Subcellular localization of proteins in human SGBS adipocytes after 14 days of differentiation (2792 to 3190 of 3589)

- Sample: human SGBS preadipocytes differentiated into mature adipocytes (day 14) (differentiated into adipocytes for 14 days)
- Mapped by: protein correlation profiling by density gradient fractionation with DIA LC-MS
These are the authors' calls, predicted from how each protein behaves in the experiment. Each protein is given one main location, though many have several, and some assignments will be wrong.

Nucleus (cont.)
gene	protein	note
NFIC	Nuclear factor 1	
NFIX	Nuclear factor 1 X-type	
NGDN	Neuroguidin	
NIFK	MKI67 FHA domain-interacting nucleolar phosphoprotein	
NIPBL	Nipped-B protein	
NOC3L	Nucleolar complex protein 3 homolog	
NOC4L	Nucleolar complex protein 4 homolog	
NOL6	Nucleolar protein 6	
NOL9	Polynucleotide 5'-hydroxyl-kinase NOL9	
NOLC1	Nucleolar and coiled-body phosphoprotein 1	
NONO	Non-POU domain-containing octamer-binding protein	
NOP10	H/ACA ribonucleoprotein complex subunit 3	
NOP2	28S rRNA (cytosine(4447)-C(5))-methyltransferase	
NOP56	Nucleolar protein 56	
NPM1	Nucleophosmin	
NRM	Nurim	
NSA2	Ribosome biogenesis protein NSA2 homolog	
NSMCE4A	Non-structural maintenance of chromosomes element 4 homolog A	
NUDT21	Cleavage and polyadenylation specificity factor subunit 5	
NUP107	Nuclear pore complex protein Nup107	
NUP133	Nuclear pore complex protein Nup133	
NUP155	Nuclear pore complex protein Nup155	
NUP160	Nuclear pore complex protein Nup160	
NUP188	Nucleoporin NUP188	
NUP50	Nuclear pore complex protein Nup50	
NUP54	Nucleoporin p54	
NUP62	Nuclear pore glycoprotein p62	
NUP85	Nuclear pore complex protein Nup85	
NUP93	Nuclear pore complex protein Nup93	
NUP98	Nuclear pore complex protein Nup98-Nup96	
NXF1	Nuclear RNA export factor 1	
OSBPL3	Oxysterol-binding protein-related protein 3	
P3H2	Prolyl 3-hydroxylase 2	annotated in UniProt as endoplasmic reticulum and sarcoplasmic reticulum
P3H4	Endoplasmic reticulum protein SC65	annotated in UniProt as endoplasmic reticulum
PARP1	Poly [ADP-ribose] polymerase 1	
PARP9	Protein mono-ADP-ribosyltransferase PARP9	
PBRM1	Protein polybromo-1	
PCOLCE	Procollagen C-endopeptidase enhancer 1	annotated in UniProt as secreted
PDCD11	Protein RRP5 homolog	
PDRG1	p53 and DNA damage-regulated protein 1	annotated in UniProt as cytoplasm
PDS5A	Sister chromatid cohesion protein PDS5 homolog A	
PDS5B	Sister chromatid cohesion protein PDS5 homolog B	
PELP1	Proline-, glutamic acid- and leucine-rich protein 1	
PHC2	Polyhomeotic homolog 2	
PHF5A	PHD finger-like domain-containing protein 5A	
PHF6	PHD finger protein 6	
PIH1D1	PIH1 domain-containing protein 1	
PKN2	Serine/threonine-protein kinase N2	
PLRG1	Pleiotropic regulator 1	
PLSCR1	Phospholipid scramblase 1	
PNN	Pinin	
POGLUT2	Protein O-glucosyltransferase 2	annotated in UniProt as endoplasmic reticulum
POLR2E	DNA-directed RNA polymerases I, II, and III subunit RPABC1	
POLR2H	DNA-directed RNA polymerases I, II, and III subunit RPABC3	
POLR2J3	RNA polymerase II subunit J3	
POLR2L	DNA-directed RNA polymerases I, II, and III subunit RPABC5	
POLR3A	DNA-directed RNA polymerase III subunit RPC1	
POLR3E	RNA polymerase III subunit E	
POP1	Ribonucleases P/MRP protein subunit POP1	
POP4	Ribonuclease P protein subunit p29	
POP7	Ribonuclease P protein subunit p20	
PPIE	Peptidyl-prolyl cis-trans isomerase E	
PPIL4	Peptidyl-prolyl cis-trans isomerase-like 4	
PPP4R3A	Serine/threonine-protein phosphatase 4 regulatory subunit 3A	
PRKDC	DNA-dependent protein kinase catalytic subunit	
PRMT1	Protein arginine N-methyltransferase 1	
PRP4K	Serine/threonine-protein kinase PRP4 homolog	
PRPF19	Pre-mRNA-processing factor 19	
PRPF31	U4/U6 small nuclear ribonucleoprotein Prp31	
PRPF4	U4/U6 small nuclear ribonucleoprotein Prp4	
PRPF40A	Pre-mRNA-processing factor 40 homolog A	
PRPF6	Pre-mRNA-processing factor 6	
PRPF8	Pre-mRNA-processing-splicing factor 8	
PSPC1	Paraspeckle component 1	
PUM3	Pumilio homolog 3	
RAD21	Double-strand-break repair protein rad21 homolog	
RAD50	DNA repair protein RAD50	
RALY	RALY heterogeneous nuclear ribonucleoprotein	
RANBP2	E3 SUMO-protein ligase RanBP2	
RANGAP1	Ran GTPase-activating protein 1	
RB1	Retinoblastoma-associated protein	
RBBP4	Histone-binding protein RBBP4	
RBFOX2	RNA binding protein fox-1 homolog 2	
RBM14	RNA-binding protein 14	
RBM15	RNA-binding protein 15	
RBM17	Splicing factor 45	
RBM22	Pre-mRNA-splicing factor RBM22	
RBM25	RNA-binding protein 25	
RBM28	RNA-binding protein 28	
RBM39	RNA-binding protein 39	
RBMX	RNA-binding motif protein, X chromosome	
RBMXL1	RNA binding motif protein, X-linked-like-1	
RBPJ	Recombining binding protein suppressor of hairless	
RCC1	Regulator of chromosome condensation	
RCL1	RNA terminal phosphate cyclase like 1	
RCOR1	REST corepressor 1	
RFC2	Replication factor C subunit 2	
RFC3	Replication factor C subunit 3	
RPF2	Ribosome production factor 2 homolog	
RPL7L1	Ribosomal protein uL30-like	
RPP30	Ribonuclease P protein subunit p30	
RRP12	RRP12-like protein	
RRP1B	Ribosomal RNA processing protein 1 homolog B	
RRP8	Ribosomal RNA-processing protein 8	
RRP9	U3 small nucleolar RNA-interacting protein 2	
RSL1D1	Ribosomal L1 domain-containing protein 1	
SAFB	Scaffold attachment factor B1	
SAFB2	Scaffold attachment factor B2	
SAP30BP	SAP30-binding protein	
SART1	U4/U6.U5 tri-snRNP-associated protein 1	
SART3	Spliceosome associated factor 3, U4/U6 recycling protein	
SCAF1	Splicing factor, arginine/serine-rich 19	
SCAF4	SR-related and CTD-associated factor 4	
SENP3	Sentrin-specific protease 3	
SETDB1	Histone-lysine N-methyltransferase SETDB1	
SF3A1	Splicing factor 3A subunit 1	
SF3A2	Splicing factor 3A subunit 2	
SF3A3	Splicing factor 3A subunit 3	
SF3B1	Splicing factor 3B subunit 1	
SF3B2	Splicing factor 3B subunit 2	
SF3B3	Splicing factor 3B subunit 3	
SFPQ	Splicing factor, proline- and glutamine-rich	
SFSWAP	Splicing factor, suppressor of white-apricot homolog	
SIN3A	Paired amphipathic helix protein Sin3a	
SLC4A1AP	Kanadaptin	
SLTM	SAFB-like transcription modulator	
SMARCA2	SWI/SNF-related matrix-associated actin-dependent regulator of chromatin subfamily A member 2	
SMARCA4	SWI/SNF related BAF chromatin remodeling complex subunit ATPase 4	
SMARCA5	SWI/SNF-related matrix-associated actin-dependent regulator of chromatin subfamily A member 5	
SMARCC2	SWI/SNF complex subunit SMARCC2	
SMARCD2	SWI/SNF-related matrix-associated actin-dependent regulator of chromatin subfamily D member 2	
SMARCE1	SWI/SNF-related matrix-associated actin-dependent regulator of chromatin subfamily E member 1	
SMC1A	Structural maintenance of chromosomes protein 1A	
SMIM11	Small integral membrane protein 11	annotated in UniProt as membrane
SMU1	WD40 repeat-containing protein SMU1	
SNRNP200	U5 small nuclear ribonucleoprotein 200 kDa helicase	
SNRNP70	U1 small nuclear ribonucleoprotein 70 kDa	
SNRPA	U1 small nuclear ribonucleoprotein A	
SNRPA1	U2 small nuclear ribonucleoprotein A'	
SNRPB	Small nuclear ribonucleoprotein-associated proteins B and B'	
SNRPD1	Small nuclear ribonucleoprotein Sm D1	
SNRPD2	Small nuclear ribonucleoprotein Sm D2	
SNRPD3	Small nuclear ribonucleoprotein Sm D3	
SNRPE	Small nuclear ribonucleoprotein E	
SNRPF	Small nuclear ribonucleoprotein F	
SPATS2	Spermatogenesis-associated serine-rich protein 2	annotated in UniProt as cytoplasm
SRRM2	Serine/arginine repetitive matrix protein 2	
SRRT	Serrate RNA effector molecule homolog	
SRSF1	Serine/arginine-rich splicing factor 1	
SRSF10	Serine/arginine-rich splicing factor 10	
SRSF4	Serine/arginine-rich splicing factor 4	
SRSF7	Serine and arginine rich splicing factor 7	
SRSF9	Serine/arginine-rich splicing factor 9	
SSRP1	FACT complex subunit SSRP1	
STARD5	StAR-related lipid transfer protein 5	
STING1	Stimulator of interferon genes protein	annotated in UniProt as endoplasmic reticulum and cytoplasm
SUGP2	SURP and G-patch domain-containing protein 2	
SUMO1	Small ubiquitin-related modifier 1	
SUPT6H	Transcription elongation factor SPT6	
TARDBP	TAR DNA-binding protein 43	
TBL3	Transducin beta-like protein 3	
TCERG1	Transcription elongation regulator 1	
TEX10	Testis-expressed protein 10	
THOC7	THO complex subunit 7	
TOP2B	DNA topoisomerase 2-beta	
TOR1AIP1	Torsin-1A-interacting protein 1	
TP53BP1	TP53-binding protein 1	
TPR	Nucleoprotein TPR	
TRA2A	Transformer-2 protein homolog alpha	
TRA2B	Transformer-2 protein homolog beta	
TRIM21	E3 ubiquitin-protein ligase TRIM21	
TRIM28	Transcription intermediary factor 1-beta	
TRIP13	Pachytene checkpoint protein 2 homolog	
TRMT1L	tRNA (guanine(27)-N(2))-dimethyltransferase	
TRMT6	tRNA (adenine(58)-N(1))-methyltransferase non-catalytic subunit TRM6	
TRMT61A	tRNA (adenine(58)-N(1))-methyltransferase catalytic subunit TRMT61A	
TSPYL1	Testis-specific Y-encoded-like protein 1	
TTC5	Tetratricopeptide repeat protein 5	
TTC7A	Tetratricopeptide repeat protein 7A	annotated in UniProt as cytoplasm and cell membrane
TUT1	Speckle targeted PIP5K1A-regulated poly(A) polymerase	
U2AF2	Splicing factor U2AF 65 kDa subunit	
U2SURP	U2 snRNP-associated SURP motif-containing protein	
UBAP2	Ubiquitin-associated protein 2	
UBASH3B	Ubiquitin-associated and SH3 domain-containing protein B	
UBE2I	SUMO-conjugating enzyme UBC9	
UBTF	Nucleolar transcription factor 1	
URB1	Nucleolar pre-ribosomal-associated protein 1	
USP39	Ubiquitin carboxyl-terminal hydrolase 39	
WASHC2C	WASH complex subunit 2C	annotated in UniProt as early endosome membrane and cell membrane
WDR12	Ribosome biogenesis protein WDR12	
WDR18	WD repeat-containing protein 18	
WDR3	WD repeat-containing protein 3	
WDR35	WD repeat-containing protein 35	annotated in UniProt as cytoplasm and cytoskeleton
WDR36	WD repeat-containing protein 36	
WDR43	WD repeat-containing protein 43	
WDR46	WD repeat-containing protein 46	
WDR5	WD repeat-containing protein 5	
WDR55	WD repeat-containing protein 55	
WDR82	WD repeat-containing protein 82	
XRN2	5'-3' exoribonuclease 2	
YEATS4	YEATS domain-containing protein 4	
YRDC	Threonylcarbamoyl-AMP synthase	annotated in UniProt as cytoplasm and mitochondrion
YTHDC1	YTH domain-containing protein 1	
ZBTB20	Zinc finger and BTB domain-containing protein 20	
ZC3H15	Zinc finger CCCH domain-containing protein 15	
ZC3H7A	Zinc finger CCCH domain-containing protein 7A	
ZCCHC17	Zinc finger CCHC domain-containing protein 17	
ZFR	Zinc finger RNA-binding protein	
ZHX1	Zinc fingers and homeoboxes protein 1	
ZKSCAN1	Zinc finger protein with KRAB and SCAN domains 1	
ZNF207	BUB3-interacting and GLEBS motif-containing protein ZNF207	
ZNF638	Zinc finger protein 638	

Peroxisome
symbol	name	note
ABCD3	ATP-binding cassette sub-family D member 3	
ACAA1	3-ketoacyl-CoA thiolase, peroxisomal	
ACAD11	Acyl-CoA dehydrogenase family member 11	
ACBD5	Acyl-CoA-binding domain-containing protein 5	
ACOT8	Acyl-coenzyme A thioesterase 8	
ACOX1	Peroxisomal acyl-coenzyme A oxidase 1	
ACOX2	Peroxisomal acyl-coenzyme A oxidase 2	
ACOX3	Peroxisomal acyl-coenzyme A oxidase 3	
AGPS	Alkyldihydroxyacetonephosphate synthase, peroxisomal	
DECR2	Peroxisomal 2,4-dienoyl-CoA reductase [(3E)-enoyl-CoA-producing]	
DHRS4	Dehydrogenase/reductase SDR family member 4	
EHHADH	Peroxisomal bifunctional enzyme	
HACL1	2-hydroxyacyl-CoA lyase 1	
HSD17B4	Peroxisomal multifunctional enzyme type 2	
LTBP3	Latent-transforming growth factor beta-binding protein 3	annotated in UniProt as secreted and extracellular space
PAFAH2	Platelet-activating factor acetylhydrolase 2, cytoplasmic	annotated in UniProt as cytoplasm and membrane
PEX14	Peroxisomal membrane protein PEX14	
PEX3	Peroxisomal biogenesis factor 3	
PHYH	Phytanoyl-CoA dioxygenase, peroxisomal	
PLAC9	Placenta associated 9	
SCP2	Sterol carrier protein 2	
TYSND1	Peroxisomal leader peptide-processing protease	

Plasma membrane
gene name	protein	note
ABCB6	ATP-binding cassette sub-family B member 6	
ADAM15	Disintegrin and metalloproteinase domain-containing protein 15	
ADCY6	Adenylate cyclase type 6	
AHNAK	Neuroblast differentiation-associated protein AHNAK	annotated in UniProt as nucleus
ALPL	Alkaline phosphatase, tissue-nonspecific isozyme	
ANKRD35	Ankyrin repeat domain-containing protein 35	
ANPEP	Aminopeptidase N	
ANTXR2	Anthrax toxin receptor 2	
AOC3	Amine oxidase [copper-containing] 3	
APOE	Apolipoprotein E	
APP	Amyloid-beta precursor protein	
ARL8B	ADP-ribosylation factor-like protein 8B	annotated in UniProt as late endosome membrane and lysosome
ATP1A1	Sodium/potassium-transporting ATPase subunit alpha-1	
ATP2B4	Plasma membrane calcium-transporting ATPase 4	
BAD	Bcl2-associated agonist of cell death	annotated in UniProt as mitochondrion and cytoplasm
BST1	ADP-ribosyl cyclase/cyclic ADP-ribose hydrolase 2	
CAPN5	Calpain-5	
CAV1	Caveolin-1	
CAVIN1	Caveolae-associated protein 1	
CCZ1B	Vacuolar fusion protein CCZ1 homolog B	annotated in UniProt as lysosome
CD109	CD109 antigen	
CD151	CD151 antigen	
CD248	Endosialin	
CD276	CD276 antigen	
CD36	Platelet glycoprotein 4	
CD44	CD44 antigen	
CD59	CD59 glycoprotein	
CD63	CD63 antigen	
CD82	CD82 antigen	
CD99	CD99 molecule (Xg blood group)	
CD99L2	CD99 antigen-like protein 2	
CDH11	Cadherin-11	
CDH13	Cadherin-13	
CERCAM	Inactive glycosyltransferase 25 family member 3	annotated in UniProt as endoplasmic reticulum
CHP1	Calcineurin B homologous protein 1	
COL6A2	Collagen alpha-2(VI) chain	
COL6A3	Collagen alpha-3(VI) chain	
CPEB4	Cytoplasmic polyadenylation element-binding protein 4	annotated in UniProt as cytoplasm and cell projection
CPM	Carboxypeptidase M	
CSNK1G1	non-specific serine/threonine protein kinase	
CSPG4	Chondroitin sulfate proteoglycan 4	
CYBRD1	Plasma membrane ascorbate-dependent reductase CYBRD1	
DAG1	Dystroglycan 1	
DCBLD1	Discoidin, CUB and LCCL domain-containing protein 1	
DCUN1D3	DCN1-like protein 3	
DHX30	ATP-dependent RNA helicase DHX30	annotated in UniProt as cytoplasm and mitochondrion
DLG1	Disks large homolog 1	
DNASE1L1	Deoxyribonuclease-1-like 1	annotated in UniProt as endoplasmic reticulum
DPP4	Dipeptidyl peptidase 4	
EFNB1	Ephrin-B1	
EFR3A	Protein EFR3 homolog A	
EGFR	Epidermal growth factor receptor	
ELMOD2	ELMO domain-containing protein 2	
EMP3	Epithelial membrane protein 3	
ENPP1	Ectonucleotide pyrophosphatase/phosphodiesterase family member 1	
EPB41L2	Band 4.1-like protein 2	
FAS	Tumor necrosis factor receptor superfamily member 6	
FGFR1OP2	FGFR1 oncogene partner 2	annotated in UniProt as cytoplasm
FRS2	Fibroblast growth factor receptor substrate 2	annotated in UniProt as endomembrane system
FYN	Tyrosine-protein kinase Fyn	
FZD7	Frizzled-7	
GBA2	Non-lysosomal glucosylceramidase	annotated in UniProt as endoplasmic reticulum and Golgi
GFRA1	GDNF family receptor alpha-1	
GGT5	Glutathione hydrolase 5 proenzyme	
GJA1	Gap junction alpha-1 protein	
GLIPR2	Golgi-associated plant pathogenesis-related protein 1	annotated in UniProt as Golgi
GNA11	Guanine nucleotide-binding protein subunit alpha-11	
GNA13	Guanine nucleotide-binding protein subunit alpha-13	
GNAI1	Guanine nucleotide-binding protein G(i) subunit alpha-1	
GNAI2	Guanine nucleotide-binding protein G(i) subunit alpha-2	
GNAQ	Guanine nucleotide-binding protein G(q) subunit alpha	
GNAS	Guanine nucleotide-binding protein G(s) subunit alpha	
GNB1	Guanine nucleotide-binding protein G(I)/G(S)/G(T) subunit beta-1	
GNB2	Guanine nucleotide-binding protein G(I)/G(S)/G(T) subunit beta-2	
GPC1	Glypican-1	
GPR137B	Integral membrane protein GPR137B	annotated in UniProt as lysosome
HELZ	Probable helicase with zinc finger domain	annotated in UniProt as nucleus
HNRNPLL	Heterogeneous nuclear ribonucleoprotein L-like	
HRAS	GTPase HRas	
HYCC1	Hyccin	
IGF2BP2	Insulin-like growth factor 2 mRNA-binding protein 2	annotated in UniProt as nucleus and cytoplasm
IGSF8	Immunoglobulin superfamily member 8	
IL6ST	Interleukin-6 receptor subunit beta	
INSR	Insulin receptor	
ITGA1	Integrin alpha-1	
ITGA6	Integrin alpha-6	
ITGA7	Integrin alpha-7	
ITGAV	Integrin alpha-V	
ITGB1	Integrin beta-1	
ITGB5	Integrin beta-5	
LAMA4	Laminin subunit alpha-4	
LAMB1	Laminin subunit beta-1	
LAMC1	Laminin subunit gamma-1	
LAMP1	Lysosome-associated membrane glycoprotein 1	
LAMTOR1	Ragulator complex protein LAMTOR1	annotated in UniProt as lysosome and late endosome membrane
LAMTOR4	Ragulator complex protein LAMTOR4	
LGALS8	Galectin-8	annotated in UniProt as cytoplasmic vesicle and cytoplasm
LIN7A	Protein lin-7 homolog A	
LIN7C	Protein lin-7 homolog C	
LPAR1	Lysophosphatidic acid receptor 1	
LTBR	Tumor necrosis factor receptor superfamily member 3	
LYN	Tyrosine-protein kinase Lyn	
MCAM	Cell surface glycoprotein MUC18	
MDFIC	MyoD family inhibitor domain-containing protein	
MME	Neprilysin	
MPP7	MAGUK p55 subfamily member 7	
MPZL1	Myelin protein zero-like protein 1	
MRAS	Ras-related protein M-Ras	
MXRA8	Matrix remodeling-associated protein 8	
MYORG	Myogenesis-regulating glycosidase	annotated in UniProt as nucleus and endoplasmic reticulum
NCSTN	Nicastrin	
NID1	Nidogen-1	
NID2	Nidogen-2	
NOTCH2	Neurogenic locus notch homolog protein 2	
NPC1	NPC intracellular cholesterol transporter 1	annotated in UniProt as late endosome membrane and lysosome
NRAS	GTPase NRas	
NT5E	5'-nucleotidase	
NTM	Neurotrimin	
PABPC1	Polyadenylate-binding protein 1	annotated in UniProt as cytoplasm and stress granule
PABPC4	Polyadenylate-binding protein 4	annotated in UniProt as cytoplasm
PCDH18	Protocadherin-18	
PCNX3	Pecanex-like protein 3	
PDGFRB	Platelet-derived growth factor receptor beta	
PEAK1	Inactive tyrosine-protein kinase PEAK1	
PLXNB1	Plexin-B1	
PPP1R9B	Neurabin-2	
PRNP	Major prion protein	
PTBP1	Polypyrimidine tract-binding protein 1	annotated in UniProt as nucleus
PTBP3	Polypyrimidine tract-binding protein 3	
PTGFRN	Prostaglandin F2 receptor negative regulator	annotated in UniProt as endoplasmic reticulum and Golgi
PTPRA	Receptor-type tyrosine-protein phosphatase alpha	
PTPRF	Receptor-type tyrosine-protein phosphatase F	
PTPRG	Receptor-type tyrosine-protein phosphatase gamma	
PTPRM	Receptor-type tyrosine-protein phosphatase mu	
PTPRS	Receptor-type tyrosine-protein phosphatase S	
PTX3	Pentraxin-related protein PTX3	
QPCTL	Glutaminyl-peptide cyclotransferase-like protein	annotated in UniProt as Golgi
RAB23	Ras-related protein Rab-23	
RAB31	Ras-related protein Rab-31	annotated in UniProt as Golgi and early endosome
RAB43	Ras-related protein Rab-43	annotated in UniProt as cytoplasmic vesicle and phagosome
RAB5C	Ras-related protein Rab-5C	
RAB7A	Ras-related protein Rab-7a	annotated in UniProt as cytoplasmic vesicle and phagosome membrane
RAB8A	Ras-related protein Rab-8A	
RALA	Ras-related protein Ral-A	
RALB	Ras-related protein Ral-B	
RAP2A	Ras-related protein Rap-2a	annotated in UniProt as midbody and cell projection
RAP2B	Ras-related protein Rap-2b	annotated in UniProt as recycling endosome membrane
RASA3	Ras GTPase-activating protein 3	
RECK	Reversion-inducing cysteine-rich protein with Kazal motifs	
RFTN1	Raftlin	
RHOA	Transforming protein RhoA	
RHOB	Rho-related GTP-binding protein RhoB	
RP2	Protein XRP2	
RRAS	Ras-related protein R-Ras	
RRAS2	Ras-related protein R-Ras2	
SCARB2	Scavenger receptor class B member 2	
SDC2	Syndecan-2	
SDC4	Syndecan-4	
SGCD	Delta-sarcoglycan	
SGCE	Epsilon-sarcoglycan	
SGCG	Gamma-sarcoglycan	
SIRPA	Tyrosine-protein phosphatase non-receptor type substrate 1	
SLC12A2	Solute carrier family 12 member 2	
SLC16A1	Monocarboxylate transporter 1	
SLC16A7	Monocarboxylate transporter 2	